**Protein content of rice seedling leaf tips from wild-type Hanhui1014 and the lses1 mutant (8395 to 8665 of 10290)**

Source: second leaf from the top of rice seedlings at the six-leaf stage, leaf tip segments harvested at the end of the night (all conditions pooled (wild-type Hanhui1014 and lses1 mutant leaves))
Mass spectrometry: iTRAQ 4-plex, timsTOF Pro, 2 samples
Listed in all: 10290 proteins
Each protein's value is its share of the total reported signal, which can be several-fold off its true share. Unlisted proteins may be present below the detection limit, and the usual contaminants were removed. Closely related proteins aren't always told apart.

8395. OsJ_29857 – NAD-dependent epimerase/dehydratase domain-containing protein	5.8 ppm
8396. A0A0E0GCV9 – Uncharacterized protein	5.8 ppm
8397. Os03g0736400 – Expressed protein	5.8 ppm
8398. OsI_13427 – Uncharacterized protein	5.8 ppm
8399. OsJ_12486 – Uncharacterized protein	5.8 ppm
8400. OSJNBb0016H12.14 – Uncharacterized protein	5.8 ppm
8401. LOC_Os03g52640 – Expressed protein	5.8 ppm
8402. A0A0E0GCV8 – rRNA methyltransferase	5.8 ppm
8403. A0A0E0HQ21 – Serine/arginine-rich splicing factor RSZ21	5.8 ppm
8404. A0A0E0HQ20 – Uncharacterized protein	5.8 ppm
8405. A0A0E0HQ22 – Uncharacterized protein	5.8 ppm
8406. RSZ21A – Serine/arginine-rich splicing factor RSZ21A	5.8 ppm
8407. A0A0E0HQ19 – Serine/arginine-rich splicing factor RSZ21	5.8 ppm
8408. OsJ_20394 – Uncharacterized protein	5.8 ppm
8409. OsI_21961 – Uncharacterized protein	5.8 ppm
8410. A0A0E0HQ18 – Uncharacterized protein	5.8 ppm
8411. A0A0E0FPA8 – Uncharacterized protein	5.8 ppm
8412. A0A0E0HKC2 – Nudix hydrolase domain-containing protein	5.8 ppm
8413. P0538C01.23 – MutT/nudix protein-like	5.8 ppm
8414. OsI_21479 – Nudix hydrolase domain-containing protein	5.8 ppm
8415. Os06g0129700 – Os06g0129700 protein	5.8 ppm
8416. OsI_19604 – UspA domain-containing protein	5.7 ppm
8417. OSJNBa0022C08.8 – Expressed protein having alternative splicing products	5.7 ppm
8418. OsJ_12169 – Tetratricopeptide repeat protein 38	5.7 ppm
8419. OsI_13087 – Tetratricopeptide repeat protein 38	5.7 ppm
8420. A0A0E0GS43 – Tetratricopeptide repeat protein 38	5.7 ppm
8421. Os03g0689900 – Os03g0689900 protein	5.7 ppm
8422. LOC_Os03g48380 – Expressed protein	5.7 ppm
8423. A0A0E0GS44 – Tetratricopeptide repeat protein 38	5.7 ppm
8424. W455ERIPDK – Putative GTP-binding protein	5.7 ppm
8425. Os02g0653800 – Os02g0653800 protein	5.7 ppm
8426. A0A0E0I2M4 – Adenylyl-sulfate kinase	5.7 ppm
8427. Os07g0573100 – Adenylyl-sulfate kinase	5.7 ppm
8428. OsI_26565 – adenylyl-sulfate kinase	5.7 ppm
8429. B7EY68 – cDNA clone:001-200-C01 full insert sequence	5.7 ppm
8430. A0A0E0H903 – Long-chain-fatty-acid--CoA ligase	5.7 ppm
8431. Os05g0132100 – Os05g0132100 protein	5.7 ppm
8432. OsI_18335 – Long-chain-fatty-acid--CoA ligase	5.7 ppm
8433. OsI_01062 – Uncharacterized protein	5.7 ppm
8434. A0A0E0FJ71 – Uncharacterized protein	5.7 ppm
8435. PPDK – Pyruvate phosphate dikinase	5.7 ppm
8436. A0A0E0HIL8 – Ribosomal protein L7/L12 C-terminal domain-containing protein	5.6 ppm
8437. rpl12-1 – Os05g0568300 protein	5.6 ppm
8438. OsI_06237 – 3-oxoacyl-[acyl-carrier-protein] synthase, mitochondrial	5.6 ppm
8439. A0A0E0G3A7 – 3-oxoacyl-[acyl-carrier-protein] synthase, mitochondrial	5.6 ppm
8440. A0A0E0ILZ3 – Peptidylprolyl isomerase	5.6 ppm
8441. IPK1 – Inositol-pentakisphosphate 2-kinase IPK1	5.6 ppm
8442. A0A0E0H703 – Inositol-pentakisphosphate 2-kinase	5.6 ppm
8443. OsI_11052 – GST N-terminal domain-containing protein	5.6 ppm
8444. A0A0E0GHB5 – Serine/threonine-protein phosphatase	5.6 ppm
8445. Os03g0167700 – Serine/threonine-protein phosphatase	5.6 ppm
8446. PP2A – Serine/threonine-protein phosphatase	5.6 ppm
8447. A0A0E0GSQ7 – DUF7734 domain-containing protein	5.6 ppm
8448. Os02g0179100 – Os02g0179100 protein	5.6 ppm
8449. OsI_06090 – 5'-deoxynucleotidase	5.6 ppm
8450. OsJ_05614 – 5'-deoxynucleotidase	5.6 ppm
8451. A0A0E0G2H4 – 5'-deoxynucleotidase	5.6 ppm
8452. OsJ_08674 – Trehalose 6-phosphate phosphatase	5.6 ppm
8453. OJ1046_F07.17-1 – Putative alpha alpha-trehalose-phosphate synthase	5.6 ppm
8454. A0A0E0GDW6 – Trehalose 6-phosphate phosphatase	5.6 ppm
8455. OsI_09233 – Trehalose 6-phosphate phosphatase	5.6 ppm
8456. Os02g0790500 – Os02g0790500 protein	5.6 ppm
8457. TPS5 – Trehalose-6-phosphate synthase 5	5.6 ppm
8458. OsI_22945 – Uncharacterized protein	5.6 ppm
8459. Os06g0472400 – Os06g0472400 protein	5.6 ppm
8460. A0A0E0HDX2 – Uncharacterized protein	5.6 ppm
8461. A0A0E0IC58 – Ubiquitin receptor RAD23	5.6 ppm
8462. Os08g0430200 – Os08g0430200 protein	5.6 ppm
8463. OsI_29318 – Ubiquitin receptor RAD23	5.6 ppm
8464. Os02g0532500 – Germin-like protein 2-4	5.5 ppm
8465. OsI_07520 – Germin-like protein	5.5 ppm
8466. A0A0E0G7Q9 – Germin-like protein	5.5 ppm
8467. A0A0E0INN3 – Uncharacterized protein	5.5 ppm
8468. OsJ_05217 – ER membrane protein complex subunit 2	5.5 ppm
8469. A0A0E0G0I0 – ER membrane protein complex subunit 2	5.5 ppm
8470. Os05g0187100 – Phosphotransferase	5.5 ppm
8471. OsJ_17386 – Phosphotransferase	5.5 ppm
8472. OsI_18744 – Phosphotransferase	5.5 ppm
8473. HXK7 – Hexokinase-7	5.5 ppm
8474. A0A0E0HAJ8 – Phosphotransferase	5.5 ppm
8475. OsI_07259 – 40S ribosomal protein S8	5.5 ppm
8476. RPS8 – Small ribosomal subunit protein eS8	5.5 ppm
8477. OsJ_03344 – alpha,alpha-trehalose-phosphate synthase (UDP-forming)	5.5 ppm
8478. Os01g0730300 – Os01g0730300 protein	5.5 ppm
8479. TPS3 – Trehalose-6-phosphate synthase 3	5.5 ppm
8480. A0A0E0FSN8 – alpha,alpha-trehalose-phosphate synthase (UDP-forming)	5.5 ppm
8481. A0A0E0J579 – ADP/ATP translocase	5.4 ppm
8482. Os11g0661300 – ADP ATP carrier protein 2 mitochondrial putative expressed	5.4 ppm
8483. OsI_36922 – ADP/ATP translocase	5.4 ppm
8484. OsI_13268 – DUF7734 domain-containing protein	5.4 ppm
8485. Os03g0713200 – Expressed protein	5.4 ppm
8486. OSJNBa0018K15.9 – DUF7356 domain-containing protein	5.4 ppm
8487. Os05g0478200 – Os05g0478200 protein	5.4 ppm
8488. OsJ_18930 – cDNA clone: J100068L21 full insert sequence	5.4 ppm
8489. A0A0E0HG14 – DUF7356 domain-containing protein	5.4 ppm
8490. OsI_20346 – DUF7356 domain-containing protein	5.4 ppm
8491. Q7XXQ0 – Chitinase	5.4 ppm
8492. OsI_03317 – chitinase	5.4 ppm
8493. A0A0E0FRF0 – chitinase	5.4 ppm
8494. Os01g0687400 – Os01g0687400 protein	5.4 ppm
8495. A0A0E0GJH0 – Purple acid phosphatase	5.4 ppm
8496. OsI_10684 – Purple acid phosphatase	5.4 ppm
8497. LOC_Os03g13540 – Purple acid phosphatase	5.4 ppm
8498. OSIGBa0138H21-OSIGBa0138E01.12 – OSIGBa0138H21-OSIGBa0138E01.12 protein	5.4 ppm
8499. OsI_17613 – Protein kinase domain-containing protein	5.4 ppm
8500. A0A0E0H6D3 – ABC1 atypical kinase-like domain-containing protein	5.4 ppm
8501. Os04g0640500 – OSJNBb0079B02.1 protein	5.4 ppm
8502. OSJNBb0003B01.25 – OSJNBb0003B01.25 protein	5.4 ppm
8503. A0A0E0H6D4 – ABC1 atypical kinase-like domain-containing protein	5.4 ppm
8504. OsI_04779 – Large ribosomal subunit protein uL18 C-terminal eukaryotes domain-containing protein	5.4 ppm
8505. B7EWY9 – 60S ribosomal protein L5	5.4 ppm
8506. OsJ_04401 – Large ribosomal subunit protein uL18 C-terminal eukaryotes domain-containing protein	5.4 ppm
8507. RPL5A – Large ribosomal subunit protein uL18z	5.4 ppm
8508. Os01g0896800 – Os01g0896800 protein	5.4 ppm
8509. Os06g0618100 – Zinc finger CCCH domain-containing protein 44	5.4 ppm
8510. A0A0E0HTJ3 – C3H1-type domain-containing protein	5.4 ppm
8511. OJ1354_D07.1 – Mitochondrial fission 1 protein	5.4 ppm
8512. Os05g0383000 – Mitochondrial fission 1 protein	5.4 ppm
8513. OsI_19781 – Mitochondrial fission 1 protein	5.4 ppm
8514. A0A0E0HDS4 – Mitochondrial fission 1 protein	5.4 ppm
8515. A0A0E0HDS5 – Mitochondrial fission 1 protein	5.4 ppm
8516. A0A0E0FY18 – Fe2OG dioxygenase domain-containing protein	5.4 ppm
8517. LOC_Os03g64280 – Oxidoreductase 2OG-Fe oxygenase family protein expressed	5.4 ppm
8518. OsI_14433 – Fe2OG dioxygenase domain-containing protein	5.4 ppm
8519. Os03g0860600 – Os03g0860600 protein	5.4 ppm
8520. A0A0E0G6Z6 – DUF7903 domain-containing protein	5.4 ppm
8521. OsI_07332 – DUF7903 domain-containing protein	5.4 ppm
8522. OsJ_06841 – DUF7903 domain-containing protein	5.4 ppm
8523. P0594D10.135 – 40S ribosomal protein S6	5.4 ppm
8524. OsI_26912 – 40S ribosomal protein S6	5.4 ppm
8525. A0A0E0I466 – 40S ribosomal protein S6	5.4 ppm
8526. A0A0E0IP24 – NADP-dependent oxidoreductase domain-containing protein	5.4 ppm
8527. Os10g0113900 – NADH-dependent oxidoreductase 2 putative expressed	5.4 ppm
8528. OsI_11876 – non-specific serine/threonine protein kinase	5.4 ppm
8529. SAPK1 – Serine/threonine-protein kinase SAPK1	5.4 ppm
8530. A0A0E0GNK2 – non-specific serine/threonine protein kinase	5.4 ppm
8531. A0A0E0FLZ9 – KOW domain-containing protein	5.4 ppm
8532. OsI_35131 – KOW domain-containing protein	5.4 ppm
8533. Os11g0151300 – Os11g0151300 protein	5.4 ppm
8534. A0A0E0H0G3 – AB hydrolase-1 domain-containing protein	5.4 ppm
8535. Os04g0412000 – Os04g0412000 protein	5.4 ppm
8536. OsJ_14723 – AB hydrolase-1 domain-containing protein	5.4 ppm
8537. Os02g0615800 – Os02g0615800 protein	5.3 ppm
8538. A0A0E0HED6 – Alpha/beta hydrolase fold-3 domain-containing protein	5.3 ppm
8539. OsI_19949 – Alpha/beta hydrolase fold-3 domain-containing protein	5.3 ppm
8540. MPK5 – Mitogen-activated protein kinase 5	5.3 ppm
8541. A0A0E0GKX9 – Mitogen-activated protein kinase	5.3 ppm
8542. OsI_11072 – Mitogen-activated protein kinase	5.3 ppm
8543. A0A0E0HFQ6 – CNNM transmembrane domain-containing protein	5.3 ppm
8544. OSJNBb0056O10.5 – Transporter associated domain containing protein	5.3 ppm
8545. Os03g0593200 – Os03g0593200 protein	5.3 ppm
8546. OsJ_11614 – Uncharacterized protein	5.3 ppm
8547. A0A0E0HFQ5 – CNNM transmembrane domain-containing protein	5.3 ppm
8548. OsI_12456 – Uncharacterized protein	5.3 ppm
8549. LOC_Os03g39640 – CBS domain containing protein expressed	5.3 ppm
8550. A0A0E0HN17 – CS domain-containing protein	5.3 ppm
8551. PYL5 – Abscisic acid receptor PYL5	5.3 ppm
8552. ABAR5 – ABA receptor 5	5.3 ppm
8553. OsI_18892 – Uncharacterized protein	5.3 ppm
8554. A0A0E0I7H0 – RNA helicase	5.3 ppm
8555. OsI_27901 – RNA helicase	5.3 ppm
8556. Os08g0159900 – DEAD-box ATP-dependent RNA helicase 42	5.3 ppm
8557. Os03g0389100 – ICE-like protease p20 domain containing protein expressed	5.3 ppm
8558. SUT2 – Sucrose transporter	5.3 ppm
8559. OsJ_37034 – Uncharacterized protein	5.3 ppm
8560. A0A0E0JCX8 – Sucrose transport protein SUT2	5.3 ppm
8561. A0A0E0JCX9 – Sucrose transport protein SUT2	5.3 ppm
8562. Os01g0179700 – Os01g0179700 protein	5.3 ppm
8563. OsI_00645 – Uncharacterized protein	5.3 ppm
8564. Os01g0209800 – Os01g0209800 protein	5.3 ppm
8565. A0A0E0HH71 – Cationic amino acid transporter C-terminal domain-containing protein	5.3 ppm
8566. OsI_00855 – Cationic amino acid transporter C-terminal domain-containing protein	5.3 ppm
8567. A0A0E0GHU0 – Syntaxin N-terminal domain-containing protein	5.3 ppm
8568. A0A0E0HUV8 – Choline monooxygenase, chloroplastic	5.3 ppm
8569. Os06g0698785 – Os06g0698785 protein	5.3 ppm
8570. cmo1 – Choline monooxygenase	5.3 ppm
8571. OsI_24336 – Choline monooxygenase, chloroplastic	5.3 ppm
8572. OsI_32318 – Cupin type-1 domain-containing protein	5.3 ppm
8573. A0A0E0IND6 – Cupin type-1 domain-containing protein	5.3 ppm
8574. Os09g0552600 – Os09g0552600 protein	5.3 ppm
8575. OsJ_25328 – Uncharacterized protein	5.3 ppm
8576. A0A0E0I4U3 – ATP synthase mitochondrial F1 complex assembly factor 2	5.3 ppm
8577. OsI_27075 – Uncharacterized protein	5.3 ppm
8578. OJ1003_C06.132 – Os07g0644000 protein	5.3 ppm
8579. A0A0E0I5K1 – UspA domain-containing protein	5.3 ppm
8580. P0470D12.142-1 – Os07g0673400 protein	5.3 ppm
8581. OsI_27297 – UspA domain-containing protein	5.3 ppm
8582. Usp1 – Putative universal stress protein USP1	5.3 ppm
8583. LOC_Os12g28270 – Amidohydrolase family protein expressed	5.3 ppm
8584. A0A0E0GSG6 – non-specific serine/threonine protein kinase	5.3 ppm
8585. A0A0E0GGY1 – RRM domain-containing protein	5.2 ppm
8586. LOC_Os03g05830 – Transposon protein putative CACTA En/Spm sub-class expressed	5.2 ppm
8587. OsI_10059 – RRM domain-containing protein	5.2 ppm
8588. OsJ_09449 – RRM domain-containing protein	5.2 ppm
8589. A0A0E0G0D5 – Eukaryotic translation initiation factor 3 subunit C	5.2 ppm
8590. OsJ_05186 – Eukaryotic translation initiation factor 3 subunit C	5.2 ppm
8591. P0575F10.12 – Eukaryotic translation initiation factor 3 subunit C	5.2 ppm
8592. A0A0E0I5A8 – Tyrosine-specific transport protein	5.2 ppm
8593. A0A0E0I5A7 – Tyrosine-specific transport protein	5.2 ppm
8594. A0A0E0I5A6 – Tyrosine-specific transport protein	5.2 ppm
8595. A0A0E0H284 – galactinol--sucrose galactosyltransferase	5.2 ppm
8596. H0510A06.3 – H0510A06.3 protein	5.2 ppm
8597. A0A0E0H283 – galactinol--sucrose galactosyltransferase	5.2 ppm
8598. A0A0E0H282 – galactinol--sucrose galactosyltransferase	5.2 ppm
8599. Os04g0348300 – Os04g0348300 protein	5.2 ppm
8600. OSJNBa0020I02.14 – OSJNBa0020I02.14 protein	5.2 ppm
8601. OsJ_14362 – Cell division cycle 5-like protein	5.2 ppm
8602. OsI_26587 – Beta-hexosaminidase	5.2 ppm
8603. Os07g0575500 – Os07g0575500 protein	5.2 ppm
8604. A0A0E0I2P8 – Beta-hexosaminidase	5.2 ppm
8605. OJ1562_B11.128 – Beta-hexosaminidase	5.2 ppm
8606. OsJ_24848 – Beta-hexosaminidase	5.2 ppm
8607. OsJ_10175 – phosphoenolpyruvate carboxykinase (ATP)	5.2 ppm
8608. OsI_10803 – phosphoenolpyruvate carboxykinase (ATP)	5.2 ppm
8609. LOC_Os03g15050 – Os03g0255500 protein	5.2 ppm
8610. A0A0E0GJW5 – phosphoenolpyruvate carboxykinase (ATP)	5.2 ppm
8611. A0A0E0IWW6 – Arf-GAP domain-containing protein	5.2 ppm
8612. LOC_Os10g42420 – GTPase activating protein putative expressed	5.2 ppm
8613. OsI_00171 – Protein-lysine N-methyltransferase OsI_00171	5.2 ppm
8614. P0684C01.7-1 – Protein-lysine N-methyltransferase OsJ_00177	5.2 ppm
8615. A0A0E0FFI3 – Protein-lysine N-methyltransferase	5.2 ppm
8616. A0A0E0GPI0 – ABC transporter domain-containing protein	5.2 ppm
8617. LOC_Os03g32630 – ABC transporter family protein expressed	5.2 ppm
8618. OsI_12206 – ABC transporter domain-containing protein	5.2 ppm
8619. OsJ_11409 – ABC transporter domain-containing protein	5.2 ppm
8620. A0A0E0I1Y6 – Uncharacterized protein	5.2 ppm
8621. A0A0E0I1Y5 – Uncharacterized protein	5.2 ppm
8622. P0458H05.129 – Putative serine/threonine kinase protein	5.2 ppm
8623. OsI_10870 – Uncharacterized protein	5.2 ppm
8624. LOC_Os03g15920 – Expressed protein	5.2 ppm
8625. A0A0E0GKC2 – Uncharacterized protein	5.2 ppm
8626. OsI_10874 – Uncharacterized protein	5.2 ppm
8627. A0A0E0GKC3 – Maternal effect embryo arrest 59	5.2 ppm
8628. A0A0E0GKC1 – Maternal effect embryo arrest 59	5.2 ppm
8629. OJ1012B02.18 – Uncharacterized protein OJ1012B02.18	5.2 ppm
8630. Os10g0531400 – Glutathione S-transferase GSTU6 putative expressed	5.2 ppm
8631. A0A0E0IVE7 – Glutathione S-transferase	5.2 ppm
8632. Os02g0636300 – DEAD-box ATP-dependent RNA helicase 47A	5.2 ppm
8633. OsI_08201 – RNA helicase	5.2 ppm
8634. Os03g0844700 – Os03g0844700 protein	5.1 ppm
8635. rbcL – Ribulose bisphosphate carboxylase large chain	5.1 ppm
8636. A0A0E0G7U4 – H(+)-exporting diphosphatase	5.1 ppm
8637. Os02g0537900 – Os02g0537900 protein	5.1 ppm
8638. OsI_07556 – H(+)-exporting diphosphatase	5.1 ppm
8639. OsI_15385 – Probable aldo-keto reductase 1	5.1 ppm
8640. Os04g0337500 – Probable aldo-keto reductase 1	5.1 ppm
8641. A0A0E0IVB8 – Fe2OG dioxygenase domain-containing protein	5.1 ppm
8642. A0A0E0FXK7 – Methanethiol oxidase	5.1 ppm
8643. OsI_24857 – Reticulon-like protein	5.1 ppm
8644. OJ1351_C05.119 – Reticulon-like protein	5.1 ppm
8645. A0A0E0HWE2 – Reticulon-like protein	5.1 ppm
8646. PP2A2 – Serine/threonine-protein phosphatase PP2A-2 catalytic subunit	5.1 ppm
8647. A0A0E0GV73 – Serine/threonine-protein phosphatase	5.1 ppm
8648. cpSRP43 – Chloroplast signal recognition particle 43	5.1 ppm
8649. A0A0E0GGB7 – Chromo domain-containing protein	5.1 ppm
8650. GSH1-2 – Glutamate--cysteine ligase B, chloroplastic	5.1 ppm
8651. OsI_25896 – glutamate--cysteine ligase	5.1 ppm
8652. LIP1 – Lipoyl synthase mitochondrial	5.1 ppm
8653. A0A0E0GPQ6 – Purple acid phosphatase	5.1 ppm
8654. OsJ_11486 – Purple acid phosphatase	5.1 ppm
8655. LOC_Os03g37130 – Purple acid phosphatase	5.1 ppm
8656. OsI_12303 – Purple acid phosphatase	5.1 ppm
8657. LOC_Os03g17000 – Os03g0278200 protein	5.1 ppm
8658. LOC_Os03g17000.2 – NAD-dependent epimerase/dehydratase family domain containing protein	5.1 ppm
8659. OsI_10998 – UDP-glucose 4,6-dehydratase	5.1 ppm
8660. OsI_33322 – Protein CutA 1, chloroplastic	5.1 ppm
8661. A0A0E0HMG0 – Uncharacterized protein	5.1 ppm
8662. OsI_10303 – Uncharacterized protein	5.1 ppm
8663. LOC_Os03g08800 – Protein CutA chloroplast putative expressed	5.1 ppm
8664. Os10g0378300 – Os10g0378300 protein	5.1 ppm
8665. CUTA1 – Protein CutA 1, chloroplastic	5.1 ppm